# Candida albicans RFX-like DNA-binding protein RFX2 (RFX2)

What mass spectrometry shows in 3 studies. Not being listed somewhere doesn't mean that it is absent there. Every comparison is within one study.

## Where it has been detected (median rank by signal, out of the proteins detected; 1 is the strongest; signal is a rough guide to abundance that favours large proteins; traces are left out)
cultured cells [#1900 of 3600 (1 study)]

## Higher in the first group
Candida albicans SC5314 cells; Lee medium vs YNB minimal medium: 4.1-fold (n=4)
Candida albicans SC5314 cells; Spider medium vs YNB minimal medium: 3.3-fold (n=4)

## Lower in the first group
Candida albicans cells; 60 min copper stress vs before copper, wild type: 1.9-fold (n=2)